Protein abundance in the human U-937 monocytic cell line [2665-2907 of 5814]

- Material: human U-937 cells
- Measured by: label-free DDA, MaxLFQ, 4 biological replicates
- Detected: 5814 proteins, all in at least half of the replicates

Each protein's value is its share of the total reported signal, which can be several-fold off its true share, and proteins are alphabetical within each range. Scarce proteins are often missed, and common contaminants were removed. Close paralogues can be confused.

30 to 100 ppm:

| gene | protein id | protein |
| --- | --- | --- |
| ABRAXAS2 | Q15018 | BRISC complex subunit Abraxas 2 |
| ACOX1 | Q15067 | Peroxisomal acyl-coenzyme A oxidase 1 |
| ADA2 | Q9NZK5 | Adenosine deaminase 2 |
| ANKRD28 | O15084 | Serine/threonine-protein phosphatase 6 regulatory ankyrin repeat subunit A |
| ARF6 | P62330 | ADP-ribosylation factor 6 |
| ARHGAP35 | Q9NRY4 | Rho GTPase-activating protein 35 |
| ARSB | P15848 | Arylsulfatase B |
| ATP6V0A2 | Q9Y487 | V-type proton ATPase 116 kDa subunit a 2 |
| ATP6V1D | Q9Y5K8 | V-type proton ATPase subunit D |
| ATRX | P46100 | Transcriptional regulator ATRX |
| AURKB | Q96GD4 | Aurora kinase B |
| BABAM2 | Q9NXR7 | BRISC and BRCA1-A complex member 2 |
| BACC1 | Q8IXM2 | BPTF-associated chromatin complex component 1 |
| BCKDHA | P12694 | 2-oxoisovalerate dehydrogenase subunit alpha, mitochondrial |
| BCL2L13 | Q9BXK5 | Bcl-2-like protein 13 |
| BLM | P54132 | RecQ-like DNA helicase BLM |
| BPTF | Q12830 | Nucleosome-remodeling factor subunit BPTF |
| BRD3 | Q15059 | Bromodomain-containing protein 3 |
| BRK1 | Q8WUW1 | Protein BRICK1 |
| BST1 | Q10588 | ADP-ribosyl cyclase/cyclic ADP-ribose hydrolase 2 |
| BTAF1 | O14981 | TATA-binding protein-associated factor 172 |
| CAMK2G | Q13555 | Calcium/calmodulin-dependent protein kinase type II subunit gamma |
| CAST | P20810 | Calpastatin |
| CBX4 | O00257 | E3 SUMO-protein ligase CBX4 |
| CCDC93 | Q567U6 | Coiled-coil domain-containing protein 93 |
| CCNB1 | P14635 | G2/mitotic-specific cyclin-B1 |
| CCPG1 | Q9ULG6 | Cell cycle progression protein 1 |
| CD151 | P48509 | CD151 antigen |
| CD2BP2 | O95400 | CD2 antigen cytoplasmic tail-binding protein 2 |
| CDA | P32320 | Cytidine deaminase |
| CDC123 | O75794 | Translation initiation factor eIF2 assembly protein |
| CDC27 | P30260 | Cell division cycle protein 27 homolog |
| CDH13 | P55290 | Cadherin-13 |
| CDK5RAP3 | Q96JB5 | CDK5 regulatory subunit-associated protein 3 |
| CHLSN | Q9BRJ6 | Protein cholesin |
| CHMP1A | Q9HD42 | Charged multivesicular body protein 1a |
| CHMP2A | O43633 | Charged multivesicular body protein 2a |
| CHMP7 | Q8WUX9 | Charged multivesicular body protein 7 |
| CISD1 | Q9NZ45 | CDGSH iron-sulfur domain-containing protein 1 |
| CLPP | Q16740 | ATP-dependent Clp protease proteolytic subunit, mitochondrial |
| COA6 | Q5JTJ3 | Cytochrome c oxidase assembly factor 6 homolog |
| COPZ1 | P61923 | Coatomer subunit zeta-1 |
| CPPED1 | Q9BRF8 | Serine/threonine-protein phosphatase CPPED1 |
| CRKL | P46109 | Crk-like protein |
| CTDSPL2 | Q05D32 | CTD small phosphatase-like protein 2 |
| CTNNA1 | P35221 | Catenin alpha-1 |
| CTSH | P09668 | Pro-cathepsin H |
| CUX1 | P39880 | Homeobox protein cut-like 1 |
| CWC15 | Q9P013 | Spliceosome-associated protein CWC15 homolog |
| CXXC1 | Q9P0U4 | CXXC-type zinc finger protein 1 |
| DAP | P51397 | Death-associated protein 1 |
| DCP1A | Q9NPI6 | mRNA-decapping enzyme 1A |
| DCUN1D5 | Q9BTE7 | DCN1-like protein 5 |
| DDX51 | Q8N8A6 | ATP-dependent RNA helicase DDX51 |
| DHX37 | Q8IY37 | Probable ATP-dependent RNA helicase DHX37 |
| DR1 | Q01658 | Protein Dr1 |
| DTD1 | Q8TEA8 | D-aminoacyl-tRNA deacylase 1 |
| DYNC2H1 | Q8NCM8 | Cytoplasmic dynein 2 heavy chain 1 |
| DYSF | O75923 | Dysferlin |
| E9PSI1 | E9PSI1 | Transmembrane 9 superfamily member |
| ELF1 | P32519 | ETS-related transcription factor Elf-1 |
| EML3 | Q32P44 | Echinoderm microtubule-associated protein-like 3 |
| EXOC2 | Q96KP1 | Exocyst complex component 2 |
| EXOC3 | O60645 | Exocyst complex component 3 |
| EXOC7 | Q9UPT5 | Exocyst complex component 7 |
| EXOSC2 | Q13868 | Exosome complex component RRP4 |
| EZH2 | Q15910 | Histone-lysine N-methyltransferase EZH2 |
| FOCAD | Q5VW36 | Focadhesin |
| FUCA2 | Q9BTY2 | Plasma alpha-L-fucosidase |
| GALNT7 | Q86SF2 | N-acetylgalactosaminyltransferase 7 |
| GLRX5 | Q86SX6 | Glutaredoxin-related protein 5, mitochondrial |
| GMPR2 | Q9P2T1 | GMP reductase 2 |
| GNPDA1 | P46926 | Glucosamine-6-phosphate deaminase 1 |
| GOLGA2 | Q08379 | Golgin subfamily A member 2 |
| GOT1 | P17174 | Aspartate aminotransferase, cytoplasmic |
| GSDMD | P57764 | Gasdermin-D |
| H0YIV9 | H0YIV9 | Glutamyl-tRNA(Gln) amidotransferase subunit C, mitochondrial |
| HDHD5 | Q9BXW7 | Haloacid dehalogenase-like hydrolase domain-containing 5 |
| HELLS | Q9NRZ9 | Lymphoid-specific helicase |
| HERC4 | Q5GLZ8 | Probable E3 ubiquitin-protein ligase HERC4 |
| HINT2 | Q9BX68 | Adenosine 5'-monophosphoramidase HINT2 |
| HMG20A | Q9NP66 | High mobility group protein 20A |
| HTATIP2 | Q9BUP3 | Protein HTATIP2 |
| IKBIP | Q70UQ0 | Inhibitor of nuclear factor kappa-B kinase-interacting protein |
| ILVBL | A1L0T0 | 2-hydroxyacyl-CoA lyase 2 |
| IMP3 | Q9NV31 | U3 small nucleolar ribonucleoprotein protein IMP3 |
| INTS4 | Q96HW7 | Integrator complex subunit 4 |
| INTS5 | Q6P9B9 | Integrator complex subunit 5 |
| IRF3 | Q14653 | Interferon regulatory factor 3 |
| IRS2 | Q9Y4H2 | Insulin receptor substrate 2 |
| ISG15 | P05161 | Ubiquitin-like protein ISG15 |
| ITSN2 | Q9NZM3 | Intersectin-2 |
| KDM2A | Q9Y2K7 | Lysine-specific demethylase 2A |
| KIAA1217 | Q5T5P2 | Sickle tail protein homolog |
| KIF20A | O95235 | Kinesin-like protein KIF20A |
| KIFBP | Q96EK5 | KIF-binding protein |
| KTI12 | Q96EK9 | Protein KTI12 homolog |
| LAMTOR1 | Q6IAA8 | Ragulator complex protein LAMTOR1 |
| LARP4 | Q71RC2 | La-related protein 4 |
| LARS2 | Q15031 | Leucine--tRNA ligase, mitochondrial |
| LAT2 | Q9GZY6 | Linker for activation of T-cells family member 2 |
| LCLAT1 | Q6UWP7 | Lysocardiolipin acyltransferase 1 |
| LRBA | P50851 | Lipopolysaccharide-responsive and beige-like anchor protein |
| LRCH4 | O75427 | Leucine-rich repeat and calponin homology domain-containing protein 4 |
| LSS | P48449 | Lanosterol synthase |
| LYSMD2 | Q8IV50 | LysM and putative peptidoglycan-binding domain-containing protein 2 |
| LZTFL1 | Q9NQ48 | Leucine zipper transcription factor-like protein 1 |
| MACROD1 | Q9BQ69 | ADP-ribose glycohydrolase MACROD1 |
| MAK16 | Q9BXY0 | Protein MAK16 homolog |
| MAN2C1 | Q9NTJ4 | Alpha-mannosidase 2C1 |
| MARS2 | Q96GW9 | Methionine--tRNA ligase, mitochondrial |
| MBOAT7 | Q96N66 | Membrane-bound acylglycerophosphatidylinositol O-acyltransferase MBOAT7 |
| MECP2 | P51608 | Methyl-CpG-binding protein 2 |
| MIA2 | Q96PC5 | Melanoma inhibitory activity protein 2 |
| MKRN2 | Q9H000 | E3 ubiquitin-protein ligase makorin-2 |
| MRPL3 | P09001 | Large ribosomal subunit protein uL3m |
| MRPL45 | Q9BRJ2 | Large ribosomal subunit protein mL45 |
| MRPL49 | Q13405 | Large ribosomal subunit protein mL49 |
| MRPL50 | Q8N5N7 | Large ribosomal subunit protein mL50 |
| MRPS25 | P82663 | Small ribosomal subunit protein mS25 |
| MRPS7 | Q9Y2R9 | Small ribosomal subunit protein uS7m |
| NAGA | P17050 | Alpha-N-acetylgalactosaminidase |
| NBAS | A2RRP1 | NBAS subunit of NRZ tethering complex |
| NBN | O60934 | Nibrin |
| NCBP3 | Q53F19 | Nuclear cap-binding protein subunit 3 |
| NDUFAF4 | Q9P032 | NADH dehydrogenase [ubiquinone] 1 alpha subcomplex assembly factor 4 |
| NDUFAF7 | Q7L592 | Protein arginine methyltransferase NDUFAF7, mitochondrial |
| NEDD4 | P46934 | E3 ubiquitin-protein ligase NEDD4 |
| NELFCD | Q8IXH7 | Negative elongation factor C/D |
| NFS1 | Q9Y697 | Cysteine desulfurase |
| NGDN | Q8NEJ9 | Neuroguidin |
| NIF3L1 | Q9GZT8 | NIF3-like protein 1 |
| NIPBL | Q6KC79 | Nipped-B-like protein |
| NOL8 | Q76FK4 | Nucleolar protein 8 |
| NOL9 | Q5SY16 | Polynucleotide 5'-hydroxyl-kinase NOL9 |
| NOP53 | Q9NZM5 | Ribosome biogenesis protein NOP53 |
| NOP9 | Q86U38 | Nucleolar protein 9 |
| NSD2 | O96028 | Histone-lysine N-methyltransferase NSD2 |
| NSD3 | Q9BZ95 | Histone-lysine N-methyltransferase NSD3 |
| NSMAF | Q92636 | Protein FAN |
| NUP35 | Q8NFH5 | Nucleoporin NUP35 |
| NUP58 | Q9BVL2 | Nucleoporin p58/p45 |
| OSTC | Q9NRP0 | Oligosaccharyltransferase complex subunit OSTC |
| OTUD6B | Q8N6M0 | Deubiquitinase OTUD6B |
| PAAF1 | Q9BRP4 | Proteasomal ATPase-associated factor 1 |
| PATL1 | Q86TB9 | Protein PAT1 homolog 1 |
| PCBD1 | P61457 | Pterin-4-alpha-carbinolamine dehydratase |
| PCF11 | O94913 | Pre-mRNA cleavage complex 2 protein Pcf11 |
| PCYOX1 | Q9UHG3 | Prenylcysteine oxidase 1 |
| PCYT1A | P49585 | Choline-phosphate cytidylyltransferase A |
| PDHX | O00330 | Pyruvate dehydrogenase protein X component, mitochondrial |
| PDRG1 | Q9NUG6 | p53 and DNA damage-regulated protein 1 |
| PEA15 | Q15121 | Astrocytic phosphoprotein PEA-15 |
| PGRMC2 | O15173 | Membrane-associated progesterone receptor component 2 |
| PHIP | Q8WWQ0 | PH-interacting protein |
| PHPT1 | Q9NRX4 | 14 kDa phosphohistidine phosphatase |
| PIK3CG | P48736 | Phosphatidylinositol 4,5-bisphosphate 3-kinase catalytic subunit gamma isoform |
| PIN4 | Q9Y237 | Peptidyl-prolyl cis-trans isomerase NIMA-interacting 4 |
| PIP4K2A | P48426 | Phosphatidylinositol 5-phosphate 4-kinase type-2 alpha |
| PLCB3 | Q01970 | 1-phosphatidylinositol 4,5-bisphosphate phosphodiesterase beta-3 |
| POLE | Q07864 | DNA polymerase epsilon catalytic subunit A |
| POLR2I | P36954 | DNA-directed RNA polymerase II subunit RPB9 |
| POLRMT | O00411 | DNA-directed RNA polymerase, mitochondrial |
| PPHLN1 | Q8NEY8 | Periphilin-1 |
| PPME1 | Q9Y570 | Protein phosphatase methylesterase 1 |
| PPP1R14B | Q96C90 | Protein phosphatase 1 regulatory subunit 14B |
| PPP1R2/PPP1R2B | P41236 | Protein phosphatase inhibitor 2 |
| PPWD1 | Q96BP3 | Peptidylprolyl isomerase domain and WD repeat-containing protein 1 |
| PRKAA1 | Q13131 | 5'-AMP-activated protein kinase catalytic subunit alpha-1 |
| PSME3IP1 | Q9GZU8 | PSME3-interacting protein |
| PSTPIP1 | O43586 | Proline-serine-threonine phosphatase-interacting protein 1 |
| PTBP3 | O95758 | Polypyrimidine tract-binding protein 3 |
| PTCD1 | O75127 | Pentatricopeptide repeat-containing protein 1, mitochondrial |
| PTDSS1 | P48651 | Phosphatidylserine synthase 1 |
| PTRH2 | Q9Y3E5 | Peptidyl-tRNA hydrolase 2, mitochondrial |
| QKI | Q96PU8 | KH domain-containing RNA-binding protein QKI |
| QRICH1 | Q2TAL8 | Transcriptional regulator QRICH1 |
| QSOX1 | O00391 | Sulfhydryl oxidase 1 |
| QTRT2 | Q9H974 | Queuine tRNA-ribosyltransferase accessory subunit 2 |
| RAB5B | P61020 | Ras-related protein Rab-5B |
| RAB8B | Q92930 | Ras-related protein Rab-8B |
| RACGAP1 | Q9H0H5 | Rac GTPase-activating protein 1 |
| RASA3 | Q14644 | Ras GTPase-activating protein 3 |
| RBBP5 | Q15291 | Retinoblastoma-binding protein 5 |
| RBM12B | Q8IXT5 | RNA-binding protein 12B |
| RBPJ | Q06330 | Recombining binding protein suppressor of hairless |
| RDH11 | Q8TC12 | Retinol dehydrogenase 11 |
| REXO4 | Q9GZR2 | RNA exonuclease 4 |
| RHOT2 | Q8IXI1 | Mitochondrial Rho GTPase 2 |
| RIOK1 | Q9BRS2 | Serine/threonine-protein kinase RIO1 |
| RMC1 | Q96DM3 | Regulator of MON1-CCZ1 complex |
| RNASE2 | P10153 | Non-secretory ribonuclease |
| RNASEH2C | Q8TDP1 | Ribonuclease H2 subunit C |
| RPP40 | O75818 | Ribonuclease P protein subunit p40 |
| RPUSD2 | Q8IZ73 | Pseudouridylate synthase RPUSD2 |
| RSF1 | Q96T23 | Remodeling and spacing factor 1 |
| RUNX1 | Q01196 | Runt-related transcription factor 1 |
| SAP130 | Q9H0E3 | Histone deacetylase complex subunit SAP130 |
| SEC62 | Q99442 | Translocation protein SEC62 |
| SETD3 | Q86TU7 | Actin-histidine N-methyltransferase |
| SFSWAP | Q12872 | Splicing factor, suppressor of white-apricot homolog |
| SLBP | Q14493 | Histone RNA hairpin-binding protein |
| SMAP2 | Q8WU79 | Stromal membrane-associated protein 2 |
| SPC25 | Q9HBM1 | Kinetochore protein Spc25 |
| STRBP | Q96SI9 | Spermatid perinuclear RNA-binding protein |
| STX3 | Q13277 | Syntaxin-3 |
| SURF6 | O75683 | Surfeit locus protein 6 |
| SUZ12 | Q15022 | Polycomb protein SUZ12 |
| TAP2 | Q03519 | Antigen peptide transporter 2 |
| TARBP1 | Q13395 | tRNA (guanosine(18)-2'-O)-methyltransferase TARBP1 |
| TBC1D2 | Q9BYX2 | TBC1 domain family member 2A |
| TBXAS1 | P24557 | Thromboxane-A synthase |
| TEX264 | Q9Y6I9 | Testis-expressed protein 264 |
| TGOLN2 | O43493 | Trans-Golgi network integral membrane protein 2 |
| THYN1 | Q9P016 | Thymocyte nuclear protein 1 |
| TMA16 | Q96EY4 | Translation machinery-associated protein 16 |
| TP53RK | Q96S44 | EKC/KEOPS complex subunit TP53RK |
| TRAF3IP3 | Q9Y228 | TRAF3-interacting JNK-activating modulator |
| TRAPPC8 | Q9Y2L5 | Trafficking protein particle complex subunit 8 |
| UBE2Q1 | Q7Z7E8 | Ubiquitin-conjugating enzyme E2 Q1 |
| UBE2V2 | Q15819 | Ubiquitin-conjugating enzyme E2 variant 2 |
| UBL4A | P11441 | Ubiquitin-like protein 4A |
| USP4 | Q13107 | Ubiquitin carboxyl-terminal hydrolase 4 |
| USP47 | Q96K76 | Ubiquitin carboxyl-terminal hydrolase 47 |
| VAMP3 | Q15836 | Vesicle-associated membrane protein 3 |
| VAMP7 | P51809 | Vesicle-associated membrane protein 7 |
| VPS11 | Q9H270 | Vacuolar protein sorting-associated protein 11 homolog |
| VPS4A | Q9UN37 | Vacuolar protein sorting-associated protein 4A |
| VWA8 | A3KMH1 | von Willebrand factor A domain-containing protein 8 |
| WASF2 | Q9Y6W5 | Actin-binding protein WASF2 |
| WASHC4 | Q2M389 | WASH complex subunit 4 |
| WDR26 | Q9H7D7 | WD repeat-containing protein 26 |
| WDR4 | P57081 | tRNA (guanine-N(7)-)-methyltransferase non-catalytic subunit WDR4 |
| WDR55 | Q9H6Y2 | WD repeat-containing protein 55 |
| WDR70 | Q9NW82 | WD repeat-containing protein 70 |
| WIZ | O95785 | Protein Wiz |
| WRNIP1 | Q96S55 | ATPase WRNIP1 |
| XPO6 | Q96QU8 | Exportin-6 |
| ZC3H13 | Q5T200 | Zinc finger CCCH domain-containing protein 13 |
| ZC3HC1 | Q86WB0 | Zinc finger C3HC-type protein 1 |
| ZFP91 | Q96JP5 | E3 ubiquitin-protein ligase ZFP91 |
| ZMYM4 | Q5VZL5 | Zinc finger MYM-type protein 4 |
| ZNF143 | P52747 | Zinc finger protein 143 |